## yqjG (Glutathionyl-hydroquinone reductase YqjG), Escherichia coli

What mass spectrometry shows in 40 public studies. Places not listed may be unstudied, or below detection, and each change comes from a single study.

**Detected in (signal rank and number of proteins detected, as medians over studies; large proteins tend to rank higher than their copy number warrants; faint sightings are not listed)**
• cultured cells (Escherichia coli with Escherichia phage hildybeyeler)	rank 790 of 2400 (1 study)
• cultured cells	rank 750 of 1900 (32 studies, middle half 620 to 920)
• biofilm	rank 800 of 2100 (2 studies, 730 to 880)
• adhered cells	rank 670 of 1000 (1 study)
• cultured cells (Escherichia coli with Escherichia virus T7)	rank 1400 of 2700 (1 study)

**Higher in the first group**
• Escherichia coli K-12 cells | editing-deficient IleRS vs wild-type IleRS, both with clpB deletion and norvaline added | 1.7-fold (n=4)
• Escherichia coli K-12 DH5α cells grown in M9LB medium | early stationary phase vs exponential phase | 1.8-fold (n=3)
• Escherichia coli ATCC 25922 grown to early stationary phase in Mueller-Hinton broth | nitroxoline-resistant mutant M1 vs wild type | 1.6-fold (n=4)
• Escherichia coli BW25113 cells grown anaerobically in LB with nitrate | tusA deletion vs wild type | quantified only in ΔtusA (n=3)
• Escherichia coli BW25113 cells grown in M9 minimal medium | argR deletion vs wild type, both in glucose plus L-arginine | 1.8-fold (n=3)
• soluble fraction of E. coli delta metC cells grown in minimal medium to stationary phase | Resc4 expression vs natural metC expression | 2.3-fold (n=3)

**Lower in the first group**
• Escherichia coli K-12 MG1655 cells grown in Gutnick minimal medium and nitrogen-starved for 24 h | hfq deletion vs wild type | 2.5-fold (n=3)
• engineered formatotrophic Escherichia coli K4 strains carrying the mevalonate pathway plasmid | evolved K4Me1 vs K4e parental strain, during mevalonate production | 1.8-fold (n=4)
• engineered formatotrophic Escherichia coli K4 strains carrying the mevalonate pathway plasmid | evolved K4Me2 vs K4e parental strain, during mevalonate production | 3.6-fold (n=4)
• engineered formatotrophic Escherichia coli K4 strains | evolved K4Me1 vs K4e parental strain | 2-fold (n=3)
• engineered formatotrophic Escherichia coli K4 strains | evolved K4Me2 vs K4e parental strain | 2.3-fold (n=3)
• Escherichia coli BW25113 cells grown in M9 minimal medium | glucose plus casamino acids vs glucose only, wild type | 2.5-fold (n=3)
• Escherichia coli BW25113 cells grown in M9 minimal medium | glucose plus casamino acids vs glucose only, argR deletion | 1.9-fold (n=3)
• Escherichia coli cells grown in M9 minimal medium | glucose plus casamino acids vs glucose only, strain LY177 | 2.2-fold (n=3)